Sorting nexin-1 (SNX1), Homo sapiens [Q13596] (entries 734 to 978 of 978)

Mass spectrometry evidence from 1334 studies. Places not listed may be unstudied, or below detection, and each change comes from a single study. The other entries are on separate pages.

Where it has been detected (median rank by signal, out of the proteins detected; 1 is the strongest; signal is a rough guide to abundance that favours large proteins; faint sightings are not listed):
low-grade serous ovarian cancer cells: no. 1900 of 3400 (1 study)
occipital artery: no. 2100 of 4200 (1 study)
temporal lobe: no. 2000 of 3800 (1 study)
NT2-D1 cells: no. 2300 of 4800 (1 study)
proximal tubular epithelial cells: no. 2600 of 6400 (1 study)
Huh-7 Lunet cells: no. 1700 of 2700 (1 study)
cortical plate: no. 1700 of 2600 (1 study)
PANC-1 and stellate cell co-culture: no. 1500 of 2200 (1 study)
hepatocytes: no. 2100 of 4100 (7 studies, 1800 to 2800)
Merkel cell carcinoma xenograft tumor (Homo sapiens with Mus musculus): no. 3400 of 11000 (1 study)
interventricular septum: no. 2400 of 5400 (1 study)
CD34+ bone marrow cells: no. 2100 of 4100 (1 study)
iPSC-derived endothelial cells: no. 2700 of 6700 (1 study)
HEL cells: no. 2500 of 5500 (1 study)
OE33 cells: no. 2300 of 4600 (2 studies, 1900 to 2600)
SCC61 cells: no. 1900 of 3300 (1 study)
heart: no. 2200 of 4200 (3 studies, 480 to 2300)
QH cells: no. 2000 of 3500 (1 study)
cardiac organoids: no. 2400 of 5000 (2 studies, 2000 to 2800)
H460 cells: no. 2400 of 4800 (2 studies, 2000 to 2700)
endometrium: no. 2200 of 4000 (1 study)
H1975 cells: no. 1900 of 3000 (1 study)
hepatocyte spheroids: no. 2000 of 3200 (3 studies, 1800 to 2200)
bile duct: no. 2400 of 4600 (1 study)
iPSC-derived cardiomyocyte differentiation culture: no. 2400 of 4400 (1 study)
HD-MB03 cells: no. 2400 of 4300 (2 studies, 1500 to 3300)
TIG-3 cells: no. 3000 of 6700 (1 study)
THP-1 cells (Homo sapiens with Semliki Forest virus): no. 2600 of 4900 (1 study)
OVSAHO cells: no. 2600 of 5000 (1 study)
adipose tissue mast cells: no. 2000 of 3000 (1 study)
OV81.2 cells: no. 3200 of 7200 (1 study)
NBL-S cells: no. 2400 of 3900 (1 study)
transplanted colon organoids: no. 2600 of 4700 (1 study)
Huh7 xenograft tumor (Homo sapiens with Mus musculus): no. 2600 of 4400 (1 study)
liver spheroids: no. 3100 of 5900 (1 study)
teratoma: no. 2400 of 3400 (1 study)
urothelial tumor cells: no. 2500 of 3700 (1 study)
induced hepatocytes: no. 3200 of 5900 (1 study)
MAST109 cells: no. 3900 of 8700 (1 study)
BeWo b30 cells: no. 2700 of 4000 (1 study)
ChiPS4 cells: no. 2600 of 3900 (1 study)
Mast97 cells: no. 4000 of 8700 (1 study)
rectal cancer: no. 2700 of 4000 (1 study)
SCaBER cells: no. 3300 of 5400 (1 study)
N/TERT-1 keratinocytes: no. 3900 of 6900 (1 study)
PEO1 cells: no. 4300 of 6300 (1 study)
KCNR cells: no. 5100 of 8700 (1 study)

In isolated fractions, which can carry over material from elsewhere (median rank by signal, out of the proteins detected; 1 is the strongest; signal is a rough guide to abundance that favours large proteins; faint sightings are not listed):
NCI-H358 cells in decellularized lung scaffold, extracellular matrix extract (Homo sapiens with Rattus norvegicus): no. 300 of 3000 (1 study)
fibroblasts, cytosol (Homo sapiens with Murine respirovirus): no. 550 of 5900 (1 study)
fibroblasts, cytosol: no. 570 of 6100 (1 study)
HEK293T cells, gel filtration complex fractions: no. 330 of 1500 (1 study)
A549 cells, early endosomes (Homo sapiens with Influenza A virus): no. 850 of 7400 (1 study)
fibroblasts, organelles: no. 830 of 6700 (1 study)
fibroblasts, organelles (Homo sapiens with Murine respirovirus): no. 850 of 6700 (1 study)
seminal plasma, extracellular vesicles: no. 510 of 2200 (1 study)
aorta, anion exchange late peak: no. 440 of 1700 (1 study)
spinal cord, synaptoneurosomes: no. 810 of 5500 (1 study)
aorta, whole extract: no. 490 of 2000 (1 study)
engineered vascular tissue, soluble extract: no. 1000 of 8100 (1 study)
LNCaP cells, extracellular vesicles: no. 750 of 3800 (1 study)
cerebral cortex, synaptoneurosomes: no. 910 of 5400 (1 study)
K562 cells, lysosomal insoluble fraction: no. 740 of 3600 (1 study)
foreskin fibroblasts, cytoplasm: no. 950 of 5900 (1 study)
BEAS-2B cells, cytoplasm: no. 810 of 3800 (1 study)
HBEC34-KT cells, culture medium: no. 940 of 5000 (1 study)
BLaER1 cells, chromatin: no. 950 of 4800 (1 study)
Jurkat cells, extracellular vesicles: no. 880 of 4100 (2 studies, 680 to 1100)
Huh7 cells, cytoplasm: no. 1000 of 5700 (1 study)
IMR-90 cells, soluble fraction: no. 1200 of 7100 (1 study)
iPSC-derived astrocytes, extracellular vesicles: no. 850 of 3600 (1 study)
KE-37 cells, centrosomes: no. 780 of 3000 (1 study)
cerebral cortex, microvessels: no. 1100 of 6100 (1 study)
rhabdomyosarcoma cells, membranes: no. 970 of 4500 (1 study)
iPSC-derived astrocytes, extracellular vesicles (Homo sapiens with JC polyomavirus): no. 880 of 3600 (1 study)
ARPE-19 cells, early endosomes: no. 760 of 2600 (1 study)
brain microvascular endothelial cells, extracellular vesicles: no. 810 of 2900 (1 study)
engineered vascular tissue, ECM-enriched extract (guanidine): no. 1300 of 7800 (1 study)
vascular smooth muscle cells, extracellular vesicles: no. 940 of 3900 (1 study)
K562 cells, NP-40-soluble fraction: no. 1100 of 5400 (1 study)
P493-6 cells, membranes: no. 800 of 2700 (1 study)
MOLM-14 cells, extracellular vesicles: no. 820 of 2800 (1 study)
MDA-MB-231 cells, cytosol: no. 1000 of 4200 (1 study)
brain white matter, myelin: no. 1100 of 4600 (1 study)
angular gyrus, sarkosyl-insoluble fraction: no. 1500 of 7500 (1 study)
nasal epithelial cells, mucus: no. 1100 of 4000 (1 study)
HEK293 cells, soluble fraction: no. 1100 of 4200 (1 study)
retina, lysis buffer extract: no. 1100 of 4400 (1 study)
HEK293F cells, cytoplasm: no. 1300 of 5700 (1 study)
A549 cells, late endosomes (Homo sapiens with Influenza A virus): no. 1500 of 7200 (1 study)
HEK293T cells, microsomes: no. 1400 of 6400 (1 study)
bronchial epithelial cells, mucus: no. 1200 of 4000 (1 study)
neuroblastoma xenograft, plasma membrane: no. 1300 of 4400 (1 study)
metastatic melanoma tissue, extracellular vesicles: no. 1800 of 6000 (1 study)

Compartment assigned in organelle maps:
cytosol (UniProt gives endosome membrane and Golgi): U2OS cells, NCI-H2009 cells, NCI-H727 cells, SGBS preadipocytes, THP-1 cells, iPSC-CMs, CFBE41o- cells, A549 cells
dense cytosol (UniProt gives endosome membrane and Golgi): MRC-5 cells, fibroblasts

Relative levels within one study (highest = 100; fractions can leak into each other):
MDA-MB-453 cells 100, HCC1937 cells 80, MDA-MB-231 cells 71, HCC1599 cells 65, down to BT-549 cells 54
hepatic stellate cells 100, liver sinusoidal endothelial cells 93, Kupffer cells 91, hepatocytes 25
foreskin fibroblasts 100, embryoid bodies 57, induced pluripotent stem cells 49
SET-2 cells 100, KG-1a cells 95, UT-7 cells 90, PL-21 cells 86, down to SKM-1 cells 46
HUVEC 100, iPSC-derived endothelial cells 80, induced pluripotent stem cells 35
fractions of trophectoderm stem cells: whole 100, extracellular vesicles 57, nanovesicles 10
SNU-387 cells 100, HuH-1 cells 74, HepG2 cells 70, Hep3B cells 68, down to PLC/PRF/5 cells 45
NCI-H2030 cells 100, LPS141 cells 93, MCF7 cells 92, SK-MEL-2 cells 89, down to NCI-H1975 cells 48
HPAC cells 100, Panc 10.05 cells 68, AsPC-1 cells 60, MIA PaCa-2 cells 55, down to PANC-1 cells 36
SNU-387 cells 100, HuH-1 cells 75, HepG2 cells 71, Hep3B cells 69, down to HLF cells 45
CaOV3 cells 100, SK-OV-3 cells 59, NIH:OVCAR-3 cells 55, KURAMOCHI cells 51, down to OVSAHO cells 33
fractions of neural stem cells: cytosol 100, whole 82, nucleus 27
MOLM-16 cells 100, K562 cells 59, NOMO-1 cells 37
fractions of HEK293T cells: whole 100, microsomes 83, SEC61b-positive ER membrane vesicles 49
fractions of aorta: anion exchange late peak 100, whole extract 77, heparin cation exchange peak 14

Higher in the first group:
SARS-CoV-2 infection (24 h) vs mock, in human Calu-3 cells: 1.6-fold (n=3)
hESC-macrophage engraftment vs no macrophages, day 3, in engineered cardiac microtissues from human embryonic stem cell-derived cardiomyocytes and fibroblasts: 1.6-fold (n=7)
gefitinib-resistant HCC827/GR vs parental HCC827, in human HCC827 lung adenocarcinoma cells: 1.6-fold (n=3)
LYSET knockout vs wild type, in lysosomes purified from human HEK293T cells: 2.6-fold (n=3)
day 12 of hepatogenic differentiation vs day 0 undifferentiated, in human induced pluripotent stem cells undergoing hepatogenic differentiation: 1.7-fold (n=4)
iPSC-derived endothelial cells (day 21) vs undifferentiated iPSCs, in human iPSC-derived endothelial cells vs human induced pluripotent stem cells: 2.1-fold (n=3)
day 21 of differentiation vs day 0 iPSCs, in human Ff-I01 iPSCs differentiated into hepatocyte-like cells in 2D culture: 1.4-fold (n=3)
basal-out suspension culture vs Matrigel culture, both in differentiation medium for 6 days, in human jejunal enteroids derived from adult stem cells: 1.7-fold (n=4)
apical-out suspension culture vs Matrigel culture, both in differentiation medium for 6 days, in human jejunal enteroids derived from adult stem cells: 1.6-fold (n=4)
classical Hodgkin lymphoma cells vs germinal centre B cells, in laser-microdissected cells from FFPE lymph node tissue of a patient with composite lymphoma: 2-fold (n=4, technical repeats)
classical Hodgkin lymphoma cells vs small lymphocytic lymphoma cells, in laser-microdissected cells from FFPE lymph node tissue of a patient with composite lymphoma: 2.8-fold (n=4, technical repeats)
M1 macrophages vs monocytes, in monocyte-derived myeloid cells from healthy human blood donors vs monocytes from healthy human blood donors: 1.5-fold (n=3)
long-term estrogen-deprived (LTED) cells in their own estrogen-free medium vs parental cells in normal medium, in human MCF7 breast cancer cells: 1.6-fold (n=3)
long-term estrogen deprivation vs parental regular medium, in human MCF7 breast cancer cells: 1.7-fold (n=3)
day 21 neural stem cells vs day 0 iPSCs, in 3D neural stem cell spheroids derived from human SBAD2 iPSCs by neural induction vs human SBAD2 induced pluripotent stem cells: 1.8-fold (n=5)
acinar cell carcinoma vs normal, in formalin-fixed paraffin-embedded pancreas tissue from people: 1.9-fold (n=9)
pancreatoblastoma vs normal, in formalin-fixed paraffin-embedded pancreas tissue from people: 1.7-fold (n=9)
MZ1-resistant vs parental, in human SUM159 breast cancer cells: 1.5-fold (n=4)
PMA-differentiated M0 macrophages vs undifferentiated THP-1 monocytes, in PMA-differentiated human THP-1 macrophages vs human THP-1 cells: 1.5-fold (n=3)
2% DMSO vs N2B27 medium without DMSO, in human naive pluripotent stem cells differentiated in 2D culture toward trophectoderm: 3.2-fold
etoposide-resistant WERI-ETOR vs parental WERI-RB1, in human WERI-RB1 retinoblastoma cells: 1.6-fold (n=5)

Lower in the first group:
BRAF-inhibitor-resistant A375R vs parental A375, both DMSO-treated, in BRAF-inhibitor-resistant human A375R melanoma cells selected with PLX4032 vs human A375 melanoma cells: 1.6-fold (n=4)
adipogenic differentiation (14 days) vs undifferentiated, in human bone marrow-derived mesenchymal stromal cells expanded in culture: 2.4-fold (n=5)
BT-549 triple-negative breast cancer cells vs non-tumorigenic MCF-10A cells, in human BT-549 breast cancer cells vs human MCF-10A breast epithelial cells: 1.9-fold (n=9)
HCMV infection (72 h) vs mock, in wild-type cells, in human HFF-1 foreskin fibroblasts: 1.5-fold (n=4)
Torin2 (24 h) vs DMSO, in human HMC3 microglial cells: 1.5-fold (n=3)
miR-940 overexpression vs control pre-miR transfection, in human HT-1080 fibrosarcoma cells: 1.7-fold (n=4)
PHLDA1 silencing vs control shRNA, in human IMR-32 neuroblastoma cells stably transduced with shRNA lentivirus: 1.5-fold (n=5)
iPSC 201B7 vs parental dermal fibroblasts, in human induced pluripotent stem cells 201B7 vs human dermal fibroblasts HDF1388 in culture: 3.1-fold (n=3)
aneurysm tissue without thrombus vs control aorta, in infrarenal abdominal aorta tissue from human adults: 1.6-fold (n=5)
day 60 vs day 5 of maturation, cTnC D65A mutant, in human iPSC-derived cardiomyocytes: 6.3-fold (n=3)
day 5 vs day 3 of doxycycline-induced NGN3 differentiation, in human NGN3-inducible iPSC-derived neurons (NGN3m line) differentiated in culture: 1.8-fold (n=3)
day 7 of differentiation vs day 0 iPSCs, in human Ff-I01 iPSCs differentiated into hepatocyte-like cells in 2D culture: 2.9-fold (n=3)
day 9 of differentiation vs day 0 iPSCs, in human Ff-I01 iPSCs differentiated into hepatocyte-like cells in 2D culture: 1.7-fold (n=3)
chronic BRAF-inhibitor resistant vs parental, both DMSO-treated, in human K029A melanoma cells: 1.3-fold (n=3)
imatinib-resistant ImR vs parental K562, both drug-free, in human K562 chronic myeloid leukemia cells and their imatinib-resistant derivative ImR: 1.6-fold (n=4)
day 15 of differentiation vs day 0, wild type, in human LUHMES cells differentiated towards neurons in culture: 1.6-fold (n=3)
500 nM brequinar (7 days) vs DMSO, in human PaTu-8902 pancreatic cancer cells: 1.5-fold (n=3)
5 uM brequinar (7 days) vs DMSO, in human PaTu-8902 pancreatic cancer cells: 1.7-fold (n=3)
castration-resistant LNCaP-AI vs hormone-naive LNCaP tumours, in orthotopic tumours from human LNCaP prostate cancer cells grown in the prostate of male nude mice: 2.1-fold (n=3)
retinoic acid in 10% FBS for 6 days vs undifferentiated, in human SH-SY5Y neuroblastoma cells: 1.5-fold (n=3)
leiomyosarcoma vs undifferentiated pleomorphic sarcoma, in formalin-fixed paraffin-embedded soft tissue sarcoma tumours from patients: 1.7-fold (n=10)
periprosthetic joint infection vs non-infectious arthroplasty failure, in sonicate fluid from arthroplasty components removed at revision surgery from people: 1.8-fold (n=24)
FB23-2 (8 µM, 24 h) vs DMSO, in patient-derived SU-DIPGXIII diffuse midline glioma cells: quantified only in DMSO control (n=3)
chronic vs acute stimulation at day 8, in in vitro stimulated primary human T cells: 1.6-fold (n=3)
Semliki Forest virus infection vs mock, in human THP-1 cells: 1.5-fold (n=4)

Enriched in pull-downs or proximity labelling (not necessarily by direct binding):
CAR-BirA BioID vs control construct, in streptavidin pull-downs from human 16HBE bronchial epithelial cells: 27-fold (n=4)
mycBirA*-Rab11a vs mycBirA* alone, in streptavidin pull-downs from human A2780 ovarian cancer cells expressing mycBirA*: 11-fold (n=4)
mycBirA*-Rab25 vs mycBirA* alone, in streptavidin pull-downs from human A2780 ovarian cancer cells expressing mycBirA*: 10-fold (n=4)
biotin vs no biotin in MyrPalm-BirA* cells, in streptavidin pull-downs from human cells expressing MyrPalm-BirA*: 7.9-fold (n=4)
MyrPalm-BirA* with biotin vs non-targeted BirA*, in streptavidin pull-downs from human cells expressing MyrPalm-BirA* vs streptavidin pull-downs from human cells expressing BirA*: quantified only in MyrPalm plus biotin (n=3)
AXL-BirA* with doxycycline and biotin vs biotin only, in NeutrAvidin pull-downs from human H1299 cells carrying doxycycline-inducible AXL-BirA*-FLAG: quantified only in AXL BioID (n=3)
AXL-BirA* with doxycycline and biotin vs doxycycline only, in NeutrAvidin pull-downs from human H1299 cells carrying doxycycline-inducible AXL-BirA*-FLAG: quantified only in AXL BioID (n=3)
anti-Protrudin immunoprecipitation vs no-antibody control, in immunoprecipitates from DSP-crosslinked human HCT116 cells: 2.3-fold (n=3)
Kir2.1 Δ314-315 mutant BioID vs transmembrane control BioID, in BirA*-FLAG bait BioID streptavidin pull-downs from human Flp-In T-REx 293 cells: 8.9-fold (n=3)
AXL-BirA-HA pull-down vs BirA-HA alone, both stimulated with GAS6, in BioID streptavidin pull-downs from human HEK293 cells: quantified only in AXL bait GAS6 (n=3)
TurboID-CFTR WT pull-down vs non-transfected cells, in streptavidin pull-downs of biotinylated proteins from human HEK293 cells: 12-fold (n=4)
TurboID-SCAPER pull-down vs untagged cells, both with combretastatin A4, in streptavidin pull-downs of biotinylated proteins from human Flp-In T-REx HEK293 cells: 2.5-fold (n=2)
DOR-APEX2 pull-down vs cytoplasmic GFP-APEX2 pull-down, both with non-targeting siRNA, in streptavidin pull-downs of APEX2-biotinylated proteins from human HEK293 Flp-In cells: 2.2-fold (n=3)
anti-SSBP1 antibody vs control IgG, in antibody-guided proximity-labeling pull-downs from human HEK293T cells: quantified only in SSBP1 antibody (n=3)
miniTurbo-CSNK1G1 (30 min biotin) vs miniTurbo-V5 alone (60 min biotin), in streptavidin pull-downs from human HEK293T cells: 4.7-fold (n=3)
miniTurbo-CSNK1G3 (30 min biotin) vs miniTurbo-V5 alone (60 min biotin), in streptavidin pull-downs from human HEK293T cells: 4.4-fold (n=3)
APEX2-HspB2 with equimolar HspB3 vs APEX2-NLS control, in streptavidin pull-downs of biotinylated proteins from human HEK293T cells: 3.1-fold (n=2)
split TurboID tau repeat domain proximity labeling vs mock transfection, in streptavidin pull-downs of biotinylated proteins from human HEK293T cells: quantified only in split TurboID TauRD (n=6)
Kv1.3-TurboID fusion pull-down vs non-TurboID control pull-down, in streptavidin pull-downs of biotinylated proteins from human Jurkat T cells: quantified only in Kv1.3-TurboID (n=3)
UltraID-MALT1 wild type vs UltraID-P2A-MALT1 control, in streptavidin pull-downs of biotin-labelled proteins from MALT1-knockout Jurkat cells reconstituted with UltraID constructs: quantified only in UltraID-MALT1 wt (n=3)
AXL-BirA-HA pull-down vs BirA-HA alone, both stimulated with GAS6, in BioID streptavidin pull-downs from human LN229 glioblastoma cells: quantified only in AXL bait GAS6 (n=3)
IFNAR1-TurboID vs Lyn11-GFP-TurboID, no IFN-α2, in streptavidin pull-downs of biotinylated proteins from human MRC-5/hTERT lung fibroblasts expressing TurboID fusions: 3.5-fold (n=2)
IFNAR1-TurboID vs Lyn11-GFP-TurboID, both with IFN-α2 for 20 min, in streptavidin pull-downs of biotinylated proteins from human MRC-5/hTERT lung fibroblasts expressing TurboID fusions: 3.5-fold (n=3)
IFNAR1-TurboID vs Lyn11-GFP-TurboID, both with IFN-α2 for 60 min, in streptavidin pull-downs of biotinylated proteins from human MRC-5/hTERT lung fibroblasts expressing TurboID fusions: 3.8-fold (n=3)
BirA-KINDLIN3 vs wild type, both with biotin, in streptavidin pull-downs from human NB4 promyelocytic leukemia cells differentiated with ATRA for 7 days: 74-fold (n=3)
BirA*-KRasG12V pull-down vs BirA* alone, cells on plastic dishes, in streptavidin pull-downs from a human pancreatic cell line (KP4, Suit-2 or h6c7) expressing BirA* constructs: 2.7-fold (n=3)
surface-biotinylated capture vs control capture, hypoxia, in streptavidin pull-downs from patient-derived glioblastoma culture U3017MG: quantified only in Surface hypoxia (n=3)
endocytosed biotinylated capture vs control capture, hypoxia, in streptavidin pull-downs from patient-derived glioblastoma culture U3017MG: quantified only in Endocytosed hypoxia (n=3)
3xFLAG-NCOA7-AS pull-down vs control pull-down, in anti-FLAG pull-downs from human U87-MG glioblastoma cells stably expressing NCOA7-AS constructs: 430-fold (n=3)

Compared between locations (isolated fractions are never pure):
late vs early endosomes, infected without amphotericin B, in Homo sapiens A549 cells: 1.9-fold lower (n=3)
anion exchange early peak vs protein extract, in guanidine-HCl extracts of thoracic aortic aneurysm tissue from patients: 4-fold higher (n=3)
heparin cation exchange peak vs protein extract, in guanidine-HCl extracts of thoracic aortic aneurysm tissue from patients: 6.2-fold lower (n=4)
density fraction 4 (endo-lysosomal-enriched EVs) vs fraction 1 (plasma membrane-enriched EVs), in extracellular vesicles isolated by density gradient from postmortem brain tissue of individuals with Alzheimer's disease: 1.9-fold higher (n=8)
immune-enriched vs tumor-enriched cellular neighborhood, in archival FFPE triple-negative breast cancer tissue, laser-microdissected cellular neighborhoods: 1.7-fold higher (n=4)
nucleus vs cytosol, resting cells, in Homo sapiens CD4+ T cells: 4.8-fold lower (n=3)
membrane/organelle fraction vs cytosol, resting cells, in Homo sapiens CD4+ T cells: 2.5-fold lower (n=3)
isolated cerebral vessels vs bulk cortical tissue, in cortical brain tissue of healthy adult humans: 2.9-fold lower (n=4)
fibroblasts vs iPSCs, in Homo sapiens: 2.1-fold higher (n=3)
foreskin fibroblasts vs H9 embryonic stem cells, in Homo sapiens: 1.5-fold higher (n=3)
foreskin fibroblasts vs HS980 embryonic stem cells, in Homo sapiens: 1.6-fold higher (n=3)
nuclear vs cytoplasmic fraction, mock-infected, in Homo sapiens foreskin fibroblasts: 6.4-fold lower (n=3)
nuclear fraction vs cytoplasmic fraction, in Homo sapiens HEK293F cells: 3.4-fold lower (n=4)
microsomes vs cell lysate, in human HEK293T cells expressing cleavable epitope-tagged REEP5: 1.5-fold lower (n=3)
hepatic stellate cells vs hepatocytes, in Homo sapiens: 3.9-fold higher (n=3)
HT-29 cells vs iPSCs, in Homo sapiens: 1.3-fold higher (n=3)
HUVECs vs iPSCs, in Homo sapiens: 2.7-fold higher (n=3)
KURAMOCHI vs OVSAHO cells, in Homo sapiens: 1.6-fold higher (n=6)
KURAMOCHI vs CAOV3 cells, in Homo sapiens: 2-fold lower (n=6)
liver sinusoidal endothelial cells vs hepatocytes, in Homo sapiens: 3.8-fold higher (n=3)
MCF-7 vs HEK293 cells, in Homo sapiens: 3.1-fold higher (n=3)
nucleus vs whole cell input, in human neural stem cells: 3-fold lower (n=4)
nucleus vs cytosol, in human neural stem cells: 3.7-fold lower (n=4)
stroma vs tumor epithelium, in Homo sapiens: 1.8-fold higher (n=15)
extruded nanovesicles vs whole cell lysate, in Homo sapiens trophectoderm stem cells: 12-fold lower (n=5)
extracellular vesicles vs whole cell lysate, in Homo sapiens trophectoderm stem cells: 1.5-fold lower (n=6)
white matter vs cortex in control brain, in laser-microdissected formalin-fixed post-mortem human brain tissue: 2.1-fold higher (n=3)

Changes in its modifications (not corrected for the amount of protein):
K237 acetylation (Q13596): MS-275 (3 µM, 24 h) vs untreated, in human HAP1 cells: 1.7-fold higher (n=3)
K237 acetylation (Q13596): HDAC3 knockout with catalytically inactive HDAC3 vs wild type, in human HAP1 cells: 1.5-fold higher (n=3)
S188 phosphorylation (Q13596): 30 min anti-IgM stimulation vs unstimulated, both with DMSO solvent, in human BL-2 Burkitt lymphoma cells: 1.4-fold higher (n=2)
S188 phosphorylation (Q13596): 10% serum (10 min) vs untreated, in human cardiac myocytes (HCM) in culture: 1.6-fold higher (n=4)
S188 phosphorylation (Q13596): 10% serum (10 min) vs untreated, in human HaCaT cells: 4-fold higher (n=4)
S188 phosphorylation (Q13596): glucagon vs vehicle, in human hepatocellular carcinoma cells, phosphopeptide-enriched: 16-fold higher (n=4)
S188 phosphorylation (Q13596): long-term estrogen-deprived (LTED) cells in their own estrogen-free medium vs parental cells in normal medium, in human MCF7 breast cancer cells: 5-fold higher (n=3)
S188 phosphorylation (Q13596): 10% serum (10 min) vs untreated, in human MIA PaCa-2 cells: 4.3-fold higher (n=4)
S188 phosphorylation (Q13596): vvDD-IL2 vaccinia virus infection vs mock, in human PANC-1 pancreatic carcinoma cells: 1.4-fold lower (n=4)
S188 phosphorylation (Q13596): USP7 inhibitor (2 h) vs untreated, in human retinal pigment epithelial cells: 2.1-fold higher (n=3)
S188 phosphorylation (Q13596): USP7 inhibitor (4 h) vs untreated, in human retinal pigment epithelial cells: 1.9-fold higher (n=2)
S188 phosphorylation (Q13596): okadaic acid vs untreated, in human retinal pigment epithelial cells: 2-fold higher (n=3)
S231 phosphorylation (Q13596): 30 min anti-IgM stimulation vs unstimulated, both with DMSO solvent, in human BL-2 Burkitt lymphoma cells: 2.1-fold higher (n=2)
S25 phosphorylation (Q13596): differentiated adipocytes (solvent) vs preadipocytes, in differentiated human SGBS adipocytes at day 12 vs human SGBS preadipocytes: 35-fold higher (n=4)
S280 phosphorylation (Q13596): vvDD-IL2 vaccinia virus infection vs mock, in human PANC-1 pancreatic carcinoma cells: 2.1-fold higher (n=4)
S32 phosphorylation (Q13596): differentiated adipocytes (solvent) vs preadipocytes, in differentiated human SGBS adipocytes at day 12 vs human SGBS preadipocytes: 6.2-fold higher (n=4)
S32 phosphorylation (Q13596): SCF (30 min) vs untreated, in human skin-derived mast cells cultured from skin: quantified only in SCF 30 min (n=3)
S32 phosphorylation (Q13596): SCF (30 min) vs untreated, in human skin-derived mast cells cultured from foreskin tissue: quantified only in SCF 30 min (n=3)
S39 phosphorylation (Q13596): differentiated adipocytes (solvent) vs preadipocytes, in differentiated human SGBS adipocytes at day 12 vs human SGBS preadipocytes: 7-fold higher (n=4)
S39 phosphorylation (Q13596): SCF (30 min) vs untreated, in human skin-derived mast cells cultured from skin: quantified only in SCF 30 min (n=3)
S39 phosphorylation (Q13596): SCF (30 min) vs untreated, in human skin-derived mast cells cultured from foreskin tissue: quantified only in SCF 30 min (n=3)
S58 phosphorylation (Q13596): vvDD-IL2 vaccinia virus infection vs mock, in human PANC-1 pancreatic carcinoma cells: 1.6-fold higher (n=4)
S72 phosphorylation (Q13596): SARS-CoV-2 infection (24 h) vs mock, in human A549-ACE2 cells: 2.6-fold lower (n=3)
S72 phosphorylation (Q13596): 30 min anti-IgM stimulation vs unstimulated, both with DMSO solvent, in human BL-2 Burkitt lymphoma cells: 1.6-fold lower (n=2)
S72 phosphorylation (Q13596): tamoxifen-resistant (TAMR) vs parental, both serum-starved and unstimulated, in human MCF7 breast cancer cells: 4.1-fold lower (n=3)
S72 phosphorylation (Q13596): PPP1R9B knockout vs parental cells, in human MDA-MB-231 breast cancer cells: 3.1-fold higher (n=3)
S72 phosphorylation (Q13596): vvDD-IL2 vaccinia virus infection vs mock, in human PANC-1 pancreatic carcinoma cells: 1.3-fold lower (n=4)
S72 phosphorylation (Q13596): SCF (30 min) vs untreated, in human skin-derived mast cells cultured from skin: 1.7-fold lower (n=3)
S72 phosphorylation (Q13596): SCF (30 min) vs untreated, in human skin-derived mast cells cultured from foreskin tissue: 1.7-fold lower (n=3)
S72 phosphorylation (Q13596): DYRK1A knockdown (doxycycline 72 h) vs same cells without doxycycline, in human U251 glioblastoma cells carrying doxycycline-inducible shRNA: 1.7-fold lower (n=4)
T41 phosphorylation (Q13596): differentiated adipocytes (solvent) vs preadipocytes, in differentiated human SGBS adipocytes at day 12 vs human SGBS preadipocytes: 9.2-fold higher (n=4)
T41 phosphorylation (Q13596): SCF (30 min) vs untreated, in human skin-derived mast cells cultured from skin: quantified only in SCF 30 min (n=3)
T41 phosphorylation (Q13596): SCF (30 min) vs untreated, in human skin-derived mast cells cultured from foreskin tissue: quantified only in SCF 30 min (n=3)